# SLC4A1AP (Solute carrier family 4 member 1 adaptor protein) in Chlorocebus sabaeus [A0A0D9RD00]

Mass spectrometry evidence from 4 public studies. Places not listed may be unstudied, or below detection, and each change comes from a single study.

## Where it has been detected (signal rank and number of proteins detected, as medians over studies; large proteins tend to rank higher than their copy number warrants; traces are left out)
- Vero E6 cells; #1300 of 5100 (2 studies, 790 to 1800)
- Vero E6 cells (Chlorocebus sabaeus with Severe acute respiratory syndrome coronavirus 2); #2200 of 4400 (3 studies, 1100 to 2500)
- COS-7 cells; #3500 of 7900 (1 study)